Title: Cyp2c55 (Cytochrome P450 2C55) in Mus musculus

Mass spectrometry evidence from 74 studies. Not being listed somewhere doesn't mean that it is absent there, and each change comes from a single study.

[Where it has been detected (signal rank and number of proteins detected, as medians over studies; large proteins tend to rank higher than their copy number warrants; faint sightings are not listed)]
  proximal colon; no. 35 of 5900 (1 study)
  cecum; no. 38 of 4200 (1 study)
  intestinal epithelial cells; no. 58 of 7300 (1 study)
  colon epithelial cells; no. 230 of 5800 (4 studies, 31 to 1300)
  feces (microbial community with Mus musculus); no. 78 of 430 (2 studies, 34 to 120)
  large intestine; no. 360 of 7300 (1 study)
  distal colon; no. 480 of 6000 (1 study)
  feces; no. 250 of 990 (1 study)
  colon epithelium (Mus musculus with Citrobacter rodentium); no. 760 of 6300 (1 study)
  colon absorptive progenitor cells; no. 580 of 1600 (1 study)
  colon enterocytes; no. 570 of 1500 (1 study)
  colon; no. 970 of 3300 (10 studies, middle half 430 to 1700)
  colon secretory progenitor cells; no. 630 of 1100 (1 study)
  intestinal crypts; no. 1200 of 4100 (1 study)
  colon crypt stem cells; no. 790 of 1600 (1 study)
  stomach; no. 2000 of 8000 (2 studies, 1600 to 2400)
  intestine; no. 2000 of 7800 (2 studies, 730 to 3300)
  liver; no. 1700 of 5800 (27 studies, middle half 1300 to 2800)
  intestinal organoids; no. 1600 of 4600 (3 studies, 1400 to 1600)
  small intestine; no. 2000 of 6900 (1 study)
  cecal microbiota (microbial community with Mus musculus); no. 2100 of 5900 (1 study)
  small intestine epithelium; no. 1900 of 4200 (2 studies, 1200 to 2600)
  hepatocytes; no. 2700 of 7100 (2 studies, 2000 to 3400)
  gastric epithelial cells; no. 2500 of 4400 (1 study)
  ileum; no. 3000 of 6100 (1 study)
  heart; no. 3100 of 5500 (2 studies, 1800 to 4400)

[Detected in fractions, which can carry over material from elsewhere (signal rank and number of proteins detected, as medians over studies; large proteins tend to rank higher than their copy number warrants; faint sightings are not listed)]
  intestine, integral membranes; no. 340 of 1900 (1 study)
  liver, nuclear extract; no. 1500 of 6500 (1 study)

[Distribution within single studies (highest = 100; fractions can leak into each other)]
  large intestine 100, small intestine 7, liver 6

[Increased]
  DSS-induced colitis vs healthy control, in colon of adult C57BL/6 mice: 2x (n=2)
  differentiated enterocyte-like state (Wnt inhibition with IWP-2) vs crypt-like state (Wnt stimulation with CHIR99021), in mini-gut organoids grown from mouse Lgr5+ intestinal stem cells in Matrigel: 2.9x (n=3)
  differentiated (Wnt inhibition, IWP-2) vs crypt-like (Wnt stimulation, CHIR99021), in mini-gut organoids grown in Matrigel from mouse Lgr5+ intestinal stem cells: 2.9x (n=3)
  CGI-58 ASO vs control ASO, both on CDAHFD, in liver of mice fed a choline-deficient, L-amino acid-defined, high-fat diet: 1.5x (n=6)
  CCl4 vs olive oil control, in liver of male C57BL/6 mice: 2.2x (n=3)
  polypharmacy vs untreated control, in liver of aged male C57BL/6J mice: 5.1x (n=8)
  liver-specific Lonp1 knockout vs wild type, in liver of mice: 2.4x (n=3)
  hepatocyte-specific Atg7 knockout vs control, in cytoplasmic fraction of livers from 3-month-old C57BL/6 mice: 7x
  dietary restriction vs ad libitum feeding, in small intestinal crypts of young mice: 2.2x (n=4)

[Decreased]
  germ-free vs conventional microbiota, in cecum of adult female C57BL/6J mice: 3.1x (n=7)
  epithelial Dhps deletion vs floxed control, both infected with Citrobacter rodentium, in isolated colonic epithelial cells of mice: 3.3x (n=3)
  wild-type C. rodentium-attached cells (6 dpi) vs uninfected, in EpCAM+ colonic epithelial cells sorted from distal colon of C57BL/6 mice: 21x (n=3)
  CRM12 C. rodentium-attached cells (6 dpi) vs uninfected, in EpCAM+ colonic epithelial cells sorted from distal colon of C57BL/6 mice: 12x (n=3)
  wild-type Citrobacter rodentium infection vs uninfected, in intestinal epithelial cells isolated from the colon of mice: 1.6x (n=2)
  DEN-induced tumor vs saline-treated liver, in mitochondria isolated from liver of adult C3H/HeJ mice: 12x (n=8)
  Apc/Smad4 intestinal cancer cachexia vs wild-type littermates, females, in liver of C57BL/6N-background mice: 4.8x (n=2)
  Apc/Smad4 intestinal cancer cachexia vs wild-type littermates, males, in liver of C57BL/6N-background mice: 2.3x (n=2)
  SEKI melanoma xenograft cachexia vs tumour-free controls, females, in liver of BALB/c nude mice: 2.6x (n=2)
  CDAHFD vs regular chow, in liver of mice: 3.6x (n=6)
  IMT vs vehicle, both on a chow diet, in ultrapure mitochondria isolated from liver of adult male C57BL/6N mice on a chow diet: 3.1x (n=3)
  deprescribed polypharmacy vs continued polypharmacy, in liver of aged male C57BL/6J mice: 4.9x (n=8)
  high-fat diet vs normal chow diet, in liver of mice: 2.6x (n=8)
  treated vs untreated, in proximal colon of mice: 2.5x (n=8)
  imiquimod with vehicle gel vs vehicle gel only, in back skin of adult mice: 2.8x (n=6)

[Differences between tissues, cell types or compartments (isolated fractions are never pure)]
  distal vs proximal colon epithelium, in Mus musculus: 9.3x lower (n=4)
  kidney vs liver, ZT4, in Mus musculus nuclear extract: quantified only in Liver ZT4 (n=3)
  kidney vs liver, ZT7, in Mus musculus nuclear extract: quantified only in Liver ZT7 (n=3)
  kidney vs liver, ZT10, in Mus musculus nuclear extract: quantified only in Liver ZT10 (n=3)
  Lgr5-high cells vs Lgr5-low cells, in Mus musculus: 3.1x lower (n=12)
  lung vs liver, ZT7, in Mus musculus nuclear extract: quantified only in Liver ZT7 (n=3)
  lung vs liver, ZT10, in Mus musculus nuclear extract: quantified only in Liver ZT10 (n=3)